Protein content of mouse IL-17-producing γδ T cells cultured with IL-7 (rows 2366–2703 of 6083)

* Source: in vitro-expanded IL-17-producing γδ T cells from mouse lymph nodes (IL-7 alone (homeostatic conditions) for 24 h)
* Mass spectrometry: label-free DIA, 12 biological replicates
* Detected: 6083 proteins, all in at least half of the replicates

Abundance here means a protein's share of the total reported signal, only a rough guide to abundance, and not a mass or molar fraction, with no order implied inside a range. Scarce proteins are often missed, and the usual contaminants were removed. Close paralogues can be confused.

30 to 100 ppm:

| gene | protein id | protein name |
| --- | --- | --- |
| Acadsb | Q9DBL1 | Short/branched chain specific acyl-CoA dehydrogenase, mitochondrial |
| Acsl5 | Q8JZR0 | Long-chain-fatty-acid--CoA ligase 5 |
| Ada | P03958 | Adenosine deaminase |
| Adam8 | Q05910 | Disintegrin and metalloproteinase domain-containing protein 8 |
| Adgre5 | Q9Z0M6 | Adhesion G protein-coupled receptor E5 |
| Agk | Q9ESW4 | Acylglycerol kinase, mitochondrial |
| Ahctf1 | Q8CJF7 | Protein ELYS |
| Ak3 | Q9WTP7 | GTP:AMP phosphotransferase AK3, mitochondrial |
| Alkbh5 | Q3TSG4 | RNA demethylase ALKBH5 |
| Anapc4 | Q91W96 | Anaphase-promoting complex subunit 4 |
| Ap1g2 | O88512 | AP-1 complex subunit gamma-like 2 |
| Arfgef1 | G3X9K3 | Brefeldin A-inhibited guanine nucleotide-exchange protein 1 |
| Arfip1 | G5E8V9 | Arfaptin-1 |
| Arhgap27 | A2AB59 | Rho GTPase-activating protein 27 |
| Arid1a | A2BH40 | AT-rich interactive domain-containing protein 1A |
| Arl15 | Q8BGR6 | ADP-ribosylation factor-like protein 15 |
| Arl8a | Q8VEH3 | ADP-ribosylation factor-like protein 8A |
| Arpc1a | Q9R0Q6 | Actin-related protein 2/3 complex subunit 1A |
| Ascc3 | E9PZJ8 | Activating signal cointegrator 1 complex subunit 3 |
| Ash2l | Q91X20 | Set1/Ash2 histone methyltransferase complex subunit ASH2 |
| Asrgl1 | Q8C0M9 | Isoaspartyl peptidase/L-asparaginase |
| Atp13a1 | Q9EPE9 | Endoplasmic reticulum transmembrane helix translocase |
| Babam1 | Q3UI43 | BRISC and BRCA1-A complex member 1 |
| Bag6 | Q9Z1R2 | Large proline-rich protein BAG6 |
| Birc2 | Q62210 | Baculoviral IAP repeat-containing protein 2 |
| Brox | Q8K2Q7 | BRO1 domain-containing protein BROX |
| Cd226 | Q8K4F0 | CD226 antigen |
| Cd2bp2 | Q9CWK3 | CD2 antigen cytoplasmic tail-binding protein 2 |
| Cd37 | Q61470 | Leukocyte antigen CD37 |
| Cdca8 | Q8BHX3 | Borealin |
| Cers4 | Q9D6J1 | Ceramide synthase 4 |
| Cert1 | Q9EQG9 | Ceramide transfer protein |
| Cfap20 | Q8BTU1 | Cilia- and flagella-associated protein 20 |
| Chaf1a | Q9QWF0 | Chromatin assembly factor 1 subunit A |
| Chek1 | O35280 | Serine/threonine-protein kinase Chk1 |
| Cherp | Q8CGZ0 | Calcium homeostasis endoplasmic reticulum protein |
| Chmp1a | Q921W0 | Charged multivesicular body protein 1a |
| Clasp2 | Q8BRT1 | CLIP-associating protein 2 |
| Clpp | O88696 | ATP-dependent Clp protease proteolytic subunit, mitochondrial |
| Clptm1 | Q8VBZ3 | Putative lipid scramblase CLPTM1 |
| Clpx | Q9JHS4 | ATP-dependent clpX-like chaperone, mitochondrial |
| Cog7 | Q3UM29 | Conserved oligomeric Golgi complex subunit 7 |
| Colgalt1 | Q8K297 | Procollagen galactosyltransferase 1 |
| Cops5 | O35864 | COP9 signalosome complex subunit 5 |
| Cpsf1 | Q9EPU4 | Cleavage and polyadenylation specificity factor subunit 1 |
| Creb1 | Q01147 | Cyclic AMP-responsive element-binding protein 1 |
| Csnk2a2 | O54833 | Casein kinase II subunit alpha' |
| Cst7 | O89098 | Cystatin-F |
| Ctcf | Q61164 | Transcriptional repressor CTCF |
| Ctu1 | Q99J10 | Cytoplasmic tRNA 2-thiolation protein 1 |
| Cyba | Q61462 | Cytochrome b-245 light chain |
| Cyfip1 | Q7TMB8 | Cytoplasmic FMR1-interacting protein 1 |
| Dcun1d1 | Q9QZ73 | DCN1-like protein 1 |
| Dcxr | Q91X52 | L-xylulose reductase |
| Ddx27 | Q921N6 | Probable ATP-dependent RNA helicase DDX27 |
| Ddx47 | Q9CWX9 | Probable ATP-dependent RNA helicase DDX47 |
| Ddx54 | Q8K4L0 | ATP-dependent RNA helicase DDX54 |
| Dennd4b | Q3U1Y4 | DENN domain-containing protein 4B |
| Dffa | O54786 | DNA fragmentation factor subunit alpha |
| Dhx29 | Q6PGC1 | ATP-dependent RNA helicase DHX29 |
| Dimt1 | Q9D0D4 | Dimethyladenosine transferase |
| Dpp9 | Q8BVG4 | Dipeptidyl peptidase 9 |
| Drg1 | P32233 | Developmentally-regulated GTP-binding protein 1 |
| Eif2b2 | Q99LD9 | Translation initiation factor eIF2B subunit beta |
| Eif2d | Q61211 | Eukaryotic translation initiation factor 2D |
| Eif4a2 | P10630 | Eukaryotic initiation factor 4A-II |
| Emc1 | Q8C7X2 | ER membrane protein complex subunit 1 |
| Emc10 | Q3TAS6 | ER membrane protein complex subunit 10 |
| Epb41l2 | O70318 | Band 4.1-like protein 2 |
| Ercc3 | P49135 | General transcription and DNA repair factor IIH helicase/translocase subunit XPB |
| Eri1 | Q7TMF2 | 3'-5' exoribonuclease 1 |
| Etnk1 | Q9D4V0 | Ethanolamine kinase 1 |
| Exoc8 | Q6PGF7 | Exocyst complex component 8 |
| Fbxo6 | Q9QZN4 | F-box only protein 6 |
| Fnta | Q61239 | Protein farnesyltransferase/geranylgeranyltransferase type-1 subunit alpha |
| Fv4 | P11370 | Retrovirus-related Env polyprotein from Fv-4 locus |
| Fxr2 | Q9WVR4 | RNA-binding protein FXR2 |
| Fxyd5 | P97808 | FXYD domain-containing ion transport regulator 5 |
| Fyb1 | O35601 | FYN-binding protein 1 |
| G3bp2 | P97379 | Ras GTPase-activating protein-binding protein 2 |
| Gabarapl2 | P60521 | Gamma-aminobutyric acid receptor-associated protein-like 2 |
| Galnt12 | Q8BGT9 | Polypeptide N-acetylgalactosaminyltransferase 12 |
| Galnt2 | Q6PB93 | Polypeptide N-acetylgalactosaminyltransferase 2 |
| Gclc | P97494 | Glutamate--cysteine ligase catalytic subunit |
| Gga1 | Q8R0H9 | ADP-ribosylation factor-binding protein GGA1 |
| Gimap8 | Q75N62 | GTPase IMAP family member 8 |
| Gmeb2 | P58929 | Glucocorticoid modulatory element-binding protein 2 |
| Gmppa | Q922H4 | Mannose-1-phosphate guanylyltransferase regulatory subunit alpha |
| Gng12 | Q9DAS9 | Guanine nucleotide-binding protein G(I)/G(S)/G(O) subunit gamma-12 |
| Gnl1 | P36916 | Guanine nucleotide-binding protein-like 1 |
| Gnpda2 | Q9CRC9 | Glucosamine-6-phosphate deaminase 2 |
| Gnpnat1 | Q9JK38 | Glucosamine 6-phosphate N-acetyltransferase |
| Golm1 | Q91XA2 | Golgi membrane protein 1 |
| Gprin3 | Q8BWS5 | G protein-regulated inducer of neurite outgrowth 3 |
| Gps1 | Q99LD4 | COP9 signalosome complex subunit 1 |
| Gramd1a | Q8VEF1 | Protein Aster-A |
| Gsk3b | Q9WV60 | Glycogen synthase kinase-3 beta |
| Gtf2f2 | Q8R0A0 | General transcription factor IIF subunit 2 |
| Gtf2i | Q9ESZ8 | General transcription factor II-I |
| Gtf3c1 | Q8K284 | General transcription factor 3C polypeptide 1 |
| Guk1 | Q64520 | Guanylate kinase |
| Gys1 | Q9Z1E4 | Glycogen [starch] synthase, muscle |
| Haus7 | Q8BKT8 | HAUS augmin-like complex subunit 7 |
| Hdac4 | Q6NZM9 | Histone deacetylase 4 |
| Hdac8 | Q8VH37 | Histone deacetylase 8 |
| Hip1 | Q8VD75 | Huntingtin-interacting protein 1 |
| Hip1r | Q9JKY5 | Huntingtin-interacting protein 1-related protein |
| Hmga1 | P17095 | High mobility group protein HMG-I/HMG-Y |
| Hs1bp3 | Q3TC93 | HCLS1-binding protein 3 |
| Hsd11b1 | P50172 | 11-beta-hydroxysteroid dehydrogenase 1 |
| Hsd17b8 | P50171 | (3R)-3-hydroxyacyl-CoA dehydrogenase |
| Hspa1b/Hspa1a | P17879 | Heat shock 70 kDa protein 1B |
| Htt | P42859 | Huntingtin |
| Iap | P03975 | IgE-binding protein |
| Idh1 | O88844 | Isocitrate dehydrogenase [NADP] cytoplasmic |
| Iigp1 | Q9QZ85 | Interferon-inducible GTPase 1 |
| Ikzf1 | Q03267 | DNA-binding protein Ikaros |
| Il2rg | P34902 | Cytokine receptor common subunit gamma |
| Ilkap | Q8R0F6 | Integrin-linked kinase-associated serine/threonine phosphatase 2C |
| Inpp4a | Q9EPW0 | Inositol polyphosphate-4-phosphatase type I A |
| Ints10 | Q8K2A7 | Integrator complex subunit 10 |
| Ints8 | Q80V86 | Integrator complex subunit 8 |
| Ipo11 | Q8K2V6 | Importin-11 |
| Ipo4 | Q8VI75 | Importin-4 |
| Irak3 | Q8K4B2 | Interleukin-1 receptor-associated kinase 3 |
| Irf3 | P70671 | Interferon regulatory factor 3 |
| Itsn2 | Q9Z0R6 | Intersectin-2 |
| Kctd9 | Q80UN1 | BTB/POZ domain-containing protein KCTD9 |
| Kif15 | Q6P9L6 | Kinesin-like protein KIF15 |
| Klc1 | O88447 | Kinesin light chain 1 |
| Klhdc4 | Q921I2 | Kelch domain-containing protein 4 |
| Kpna6 | O35345 | Importin subunit alpha-7 |
| Krr1 | Q8BGA5 | KRR1 small subunit processome component homolog |
| Lck | P06240 | Proto-oncogene tyrosine-protein kinase LCK |
| Ldah | Q8BVA5 | Lipid droplet-associated hydrolase |
| Lemd3 | Q9WU40 | Inner nuclear membrane protein Man1 |
| Limd1 | Q9QXD8 | LIM domain-containing protein 1 |
| Lin7c | O88952 | Protein lin-7 homolog C |
| Lmf2 | Q8C3X8 | Lipase maturation factor 2 |
| Lnpk | Q7TQ95 | Endoplasmic reticulum junction formation protein lunapark |
| Lrch3 | Q8BVU0 | DISP complex protein LRCH3 |
| Lrrc25 | Q8K1T1 | Leucine-rich repeat-containing protein 25 |
| Lsm14a | Q8K2F8 | Protein LSM14 homolog A |
| Ly75 | Q60767 | Lymphocyte antigen 75 |
| Macir | Q8VEB3 | Macrophage immunometabolism regulator |
| Mad1l1 | Q9WTX8 | Mitotic spindle assembly checkpoint protein MAD1 |
| Madd | Q80U28 | MAP kinase-activating death domain protein |
| Manba | Q8K2I4 | Beta-mannosidase |
| Map1s | Q8C052 | Microtubule-associated protein 1S |
| Map4k5 | Q8BPM2 | Mitogen-activated protein kinase kinase kinase kinase 5 |
| Mark2 | Q05512 | Serine/threonine-protein kinase MARK2 |
| Max | P28574 | Protein max |
| Mcmbp | Q8R3C0 | Mini-chromosome maintenance complex-binding protein |
| Memo1 | Q91VH6 | Protein MEMO1 |
| Mepce | Q8K3A9 | 7SK snRNA methylphosphate capping enzyme |
| Micu2 | Q8CD10 | Calcium uptake protein 2, mitochondrial |
| Mocs3 | A2BDX3 | Adenylyltransferase and sulfurtransferase MOCS3 |
| Morc3 | F7BJB9 | MORC family CW-type zinc finger protein 3 |
| Mrpl23 | O35972 | Large ribosomal subunit protein uL23m |
| Mrpl37 | Q921S7 | Large ribosomal subunit protein mL37 |
| Mrps22 | Q9CXW2 | Small ribosomal subunit protein mS22 |
| Mtnd1 | P03888 | NADH-ubiquinone oxidoreductase chain 1 |
| Mtor | Q9JLN9 | Serine/threonine-protein kinase mTOR |
| Mtrex | Q9CZU3 | Exosome RNA helicase MTR4 |
| Mycbp | Q9EQS3 | c-Myc-binding protein |
| Myd88 | P22366 | Myeloid differentiation primary response protein MyD88 |
| Mydgf | Q9CPT4 | Myeloid-derived growth factor |
| Myef2 | Q8C854 | Myelin expression factor 2 |
| Myh10 | Q61879 | Myosin-10 |
| Myo18a | Q9JMH9 | Unconventional myosin-XVIIIa |
| Naa40 | Q8VE10 | N-alpha-acetyltransferase 40 |
| Nae1 | Q8VBW6 | NEDD8-activating enzyme E1 regulatory subunit |
| Nagk | Q9QZ08 | N-acetyl-D-glucosamine kinase |
| Napg | Q9CWZ7 | Gamma-soluble NSF attachment protein |
| Ncapd3 | Q6ZQK0 | Condensin-2 complex subunit D3 |
| Ncapg2 | Q6DFV1 | Condensin-2 complex subunit G2 |
| Nceh1 | Q8BLF1 | Neutral cholesterol ester hydrolase 1 |
| Ndufa7 | Q9Z1P6 | NADH dehydrogenase [ubiquinone] 1 alpha subcomplex subunit 7 |
| Ndufaf2 | Q59J78 | NADH dehydrogenase [ubiquinone] 1 alpha subcomplex assembly factor 2 |
| Nemf | Q8CCP0 | Ribosome quality control complex subunit NEMF |
| Niban2 | Q8R1F1 | Protein Niban 2 |
| Nif3l1 | Q9EQ80 | NIF3-like protein 1 |
| Nifk | Q91VE6 | MKI67 FHA domain-interacting nucleolar phosphoprotein |
| Nipbl | Q6KCD5 | Nipped-B-like protein |
| Nipsnap3b | Q9CQE1 | Protein NipSnap homolog 3B |
| Nit2 | Q9JHW2 | Omega-amidase NIT2 |
| Nle1 | Q8VEJ4 | Notchless protein homolog 1 |
| Nmt2 | O70311 | Glycylpeptide N-tetradecanoyltransferase 2 |
| Nqo2 | Q9JI75 | Ribosyldihydronicotinamide dehydrogenase [quinone] |
| Nrbp1 | Q99J45 | Nuclear receptor-binding protein |
| Nrdc | Q8BHG1 | Nardilysin |
| Nt5dc1 | Q8C5P5 | 5'-nucleotidase domain-containing protein 1 |
| Nubp2 | Q9R061 | Cytosolic Fe-S cluster assembly factor NUBP2 |
| Nup133 | Q8R0G9 | Nuclear pore complex protein Nup133 |
| Nup214 | Q80U93 | Nuclear pore complex protein Nup214 |
| Nup35 | Q8R4R6 | Nucleoporin NUP35 |
| Ociad1 | Q9CRD0 | OCIA domain-containing protein 1 |
| Orc4 | O88708 | Origin recognition complex subunit 4 |
| Orc6 | Q9WUJ8 | Origin recognition complex subunit 6 |
| Osbpl8 | B9EJ86 | Oxysterol-binding protein-related protein 8 |
| Pak1ip1 | Q9DCE5 | p21-activated protein kinase-interacting protein 1 |
| Parg | O88622 | Poly(ADP-ribose) glycohydrolase |
| Parn | Q8VDG3 | Poly(A)-specific ribonuclease PARN |
| Parp3 | Q3ULW8 | Protein mono-ADP-ribosyltransferase PARP3 |
| Pcid2 | Q8BFV2 | PCI domain-containing protein 2 |
| Pclaf | Q9CQX4 | PCNA-associated factor |
| Pcyt1a | P49586 | Choline-phosphate cytidylyltransferase A |
| Pde12 | Q3TIU4 | 2',5'-phosphodiesterase 12 |
| Pdk1 | Q8BFP9 | [Pyruvate dehydrogenase (acetyl-transferring)] kinase isozyme 1, mitochondrial |
| Pdpk1 | Q9Z2A0 | 3-phosphoinositide-dependent protein kinase 1 |
| Pecam1 | Q08481 | Platelet endothelial cell adhesion molecule |
| Pef1 | Q8BFY6 | Peflin |
| Pelp1 | Q9DBD5 | Proline-, glutamic acid- and leucine-rich protein 1 |
| Pex14 | Q9R0A0 | Peroxisomal membrane protein PEX14 |
| Pggt1b | Q8BUY9 | Geranylgeranyl transferase type-1 subunit beta |
| Pgm3 | Q9CYR6 | Phosphoacetylglucosamine mutase |
| Pigs | Q6PD26 | GPI-anchor transamidase component PIGS |
| Pik3cd | O35904 | Phosphatidylinositol 4,5-bisphosphate 3-kinase catalytic subunit delta isoform |
| Pik3r1 | P26450 | Phosphatidylinositol 3-kinase regulatory subunit alpha |
| Pin4 | Q9CWW6 | Peptidyl-prolyl cis-trans isomerase NIMA-interacting 4 |
| Pitpnc1 | Q8K4R4 | Cytoplasmic phosphatidylinositol transfer protein 1 |
| Plaat3 | Q8R3U1 | Phospholipase A and acyltransferase 3 |
| Plrg1 | Q922V4 | Pleiotropic regulator 1 |
| Pnn | O35691 | Pinin |
| Pola2 | P33611 | DNA polymerase alpha subunit B |
| Pole3 | Q9JKP7 | DNA polymerase epsilon subunit 3 |
| Polk | Q9QUG2 | DNA polymerase kappa |
| Ppie | Q9QZH3 | Peptidyl-prolyl cis-trans isomerase E |
| Ppm1b | P36993 | Protein phosphatase 1B |
| Prcp | Q7TMR0 | Lysosomal Pro-X carboxypeptidase |
| Prkaa1 | Q5EG47 | 5'-AMP-activated protein kinase catalytic subunit alpha-1 |
| Prkar2a | P12367 | cAMP-dependent protein kinase type II-alpha regulatory subunit |
| Prmt9 | Q3U3W5 | Protein arginine N-methyltransferase 9 |
| Prpf3 | Q922U1 | U4/U6 small nuclear ribonucleoprotein Prp3 |
| Psmf1 | Q8BHL8 | Proteasome inhibitor PI31 subunit |
| Ptrh2 | Q8R2Y8 | Peptidyl-tRNA hydrolase 2, mitochondrial |
| Pum3 | Q8BKS9 | Pumilio homolog 3 |
| Rabgef1 | Q9JM13 | Rab5 GDP/GTP exchange factor |
| Ranbp3 | Q9CT10 | Ran-binding protein 3 |
| Rasa4 | Q6PFQ7 | Ras GTPase-activating protein 4 |
| Rbbp5 | Q8BX09 | Retinoblastoma-binding protein 5 |
| Rbck1 | Q9WUB0 | RanBP-type and C3HC4-type zinc finger-containing protein 1 |
| Rbms1 | Q91W59 | RNA-binding motif, single-stranded-interacting protein 1 |
| Rgs14 | P97492 | Regulator of G-protein signaling 14 |
| Ric8a | Q3TIR3 | Chaperone Ric-8A |
| Rigi | Q6Q899 | Antiviral innate immune response receptor RIG-I |
| Rnaset2a/Rnaset2b | C0HKG5 | Ribonuclease T2-A |
| Rngtt | O55236 | mRNA-capping enzyme |
| Rp2 | Q9EPK2 | Protein XRP2 |
| Rpe | Q8VEE0 | Ribulose-phosphate 3-epimerase |
| Rprd2 | Q6NXI6 | Regulation of nuclear pre-mRNA domain-containing protein 2 |
| Rragc | Q99K70 | Ras-related GTP-binding protein C |
| Rwdd1 | Q9CQK7 | RWD domain-containing protein 1 |
| Saal1 | Q9D2C2 | Protein SAAL1 |
| Samsn1 | P57725 | SAM domain-containing protein SAMSN-1 |
| Scfd1 | Q8BRF7 | Sec1 family domain-containing protein 1 |
| Scly | Q9JLI6 | Selenocysteine lyase |
| Scrib | Q80U72 | Protein scribble homolog |
| Sdcbp | O08992 | Syntenin-1 |
| Sdf4 | Q61112 | 45 kDa calcium-binding protein |
| Sec63 | Q8VHE0 | Translocation protein SEC63 homolog |
| Selenbp1 | P17563 | Methanethiol oxidase |
| Sema4b | Q62179 | Semaphorin-4B |
| Sema4d | O09126 | Semaphorin-4D |
| Senp1 | P59110 | Sentrin-specific protease 1 |
| Sf3a2 | Q62203 | Splicing factor 3A subunit 2 |
| Sh2b1 | Q91ZM2 | SH2B adapter protein 1 |
| Sh3glb1 | Q9JK48 | Endophilin-B1 |
| Sigirr | Q9JLZ8 | Single Ig IL-1-related receptor |
| Sigmar1 | O55242 | Sigma non-opioid intracellular receptor 1 |
| Sipa1 | P46062 | Signal-induced proliferation-associated protein 1 |
| Sirt2 | Q8VDQ8 | NAD-dependent protein deacetylase sirtuin-2 |
| Sit1 | Q8C503 | Signaling threshold-regulating transmembrane adapter 1 |
| Sla2 | Q8R4L0 | Src-like-adapter 2 |
| Slc16a1 | P53986 | Monocarboxylate transporter 1 |
| Slc33a1 | Q99J27 | Acetyl-coenzyme A transporter 1 |
| Smarce1 | O54941 | SWI/SNF-related matrix-associated actin-dependent regulator of chromatin subfamily E member 1 |
| Smpdl3a | P70158 | Cyclic GMP-AMP phosphodiesterase SMPDL3A |
| Snap29 | Q9ERB0 | Synaptosomal-associated protein 29 |
| Soat1 | Q61263 | Sterol O-acyltransferase 1 |
| Spag9 | Q58A65 | C-Jun-amino-terminal kinase-interacting protein 4 |
| Sqstm1 | Q64337 | Sequestosome-1 |
| Srgap2 | Q91Z67 | SLIT-ROBO Rho GTPase-activating protein 2 |
| Srpra | Q9DBG7 | Signal recognition particle receptor subunit alpha |
| Srsf9 | Q9D0B0 | Serine/arginine-rich splicing factor 9 |
| Strbp | Q91WM1 | Spermatid perinuclear RNA-binding protein |
| Sts | P50427 | Steryl-sulfatase |
| Stx5 | Q8K1E0 | Syntaxin-5 |
| Tab3 | Q571K4 | TGF-beta-activated kinase 1 and MAP3K7-binding protein 3 |
| Taf9 | Q8VI33 | Transcription initiation factor TFIID subunit 9 |
| Tbc1d22a | Q8R5A6 | TBC1 domain family member 22A |
| Tbc1d9b | Q5SVR0 | TBC1 domain family member 9B |
| Tbl2 | Q9R099 | Transducin beta-like protein 2 |
| Tex264 | E9Q137 | Testis-expressed protein 264 homolog |
| Tfip11 | Q9ERA6 | Tuftelin-interacting protein 11 |
| Thoc6 | Q5U4D9 | THO complex subunit 6 homolog |
| Thumpd3 | P97770 | tRNA (guanine(6)-N(2))-methyltransferase THUMP3 |
| Timm22 | Q9CQ85 | Mitochondrial import inner membrane translocase subunit Tim22 |
| Timm23 | Q9WTQ8 | Mitochondrial import inner membrane translocase subunit Tim23 |
| Timm44 | O35857 | Mitochondrial import inner membrane translocase subunit TIM44 |
| Tmem165 | P52875 | Putative divalent cation/proton antiporter TMEM165 |
| Tmem30a | Q8VEK0 | Cell cycle control protein 50A |
| Tmem33 | Q9CR67 | Transmembrane protein 33 |
| Tmem97 | Q8VD00 | Sigma intracellular receptor 2 |
| Tnpo3 | Q6P2B1 | Transportin-3 |
| Tp53bp1 | P70399 | TP53-binding protein 1 |
| Tpx2 | A2APB8 | Targeting protein for Xklp2 |
| Trabd | Q99JY4 | TraB domain-containing protein |
| Traf2 | P39429 | TNF receptor-associated factor 2 |
| Trank1 | Q8BV79 | TPR and ankyrin repeat-containing protein 1 |
| Trappc10 | Q3TLI0 | Trafficking protein particle complex subunit 10 |
| Trappc11 | B2RXC1 | Trafficking protein particle complex subunit 11 |
| Trappc5 | Q9CQA1 | Trafficking protein particle complex subunit 5 |
| Trip12 | G5E870 | E3 ubiquitin-protein ligase TRIP12 |
| Trmt10c | Q3UFY8 | tRNA methyltransferase 10 homolog C |
| Trmt2a | Q8BNV1 | tRNA (uracil-5-)-methyltransferase homolog A |
| Tsc22d4 | Q9EQN3 | TSC22 domain family protein 4 |
| Tsr1 | Q5SWD9 | Pre-rRNA-processing protein TSR1 homolog |
| Tubgcp2 | Q921G8 | Gamma-tubulin complex component 2 |
| Uba3 | Q8C878 | NEDD8-activating enzyme E1 catalytic subunit |
| Ube2e1 | P52482 | Ubiquitin-conjugating enzyme E2 E1 |
| Ube2h | P62257 | Ubiquitin-conjugating enzyme E2 H |
| Unc45a | Q99KD5 | Protein unc-45 homolog A |
| Urod | P70697 | Uroporphyrinogen decarboxylase |
| Usp25 | P57080 | Ubiquitin carboxyl-terminal hydrolase 25 |
| Vcl | Q64727 | Vinculin |
| Vps13a | Q5H8C4 | Intermembrane lipid transfer protein VPS13A |
| Vps35l | Q8BWQ6 | VPS35 endosomal protein-sorting factor-like |
| Washc4 | Q3UMB9 | WASH complex subunit 4 |
| Wdr18 | Q4VBE8 | WD repeat-containing protein 18 |
| Wdr26 | Q8C6G8 | WD repeat-containing protein 26 |
| Wdr74 | Q8VCG3 | WD repeat-containing protein 74 |
| Wdr76 | A6PWY4 | WD repeat-containing protein 76 |
| Wtap | Q9ER69 | Pre-mRNA-splicing regulator WTAP |
| Xpc | P51612 | DNA repair protein complementing XP-C cells homolog |
| Xpo7 | Q9EPK7 | Exportin-7 |
| Yipf5 | Q9EQQ2 | Protein YIPF5 |
| Ythdf3 | Q8BYK6 | YTH domain-containing family protein 3 |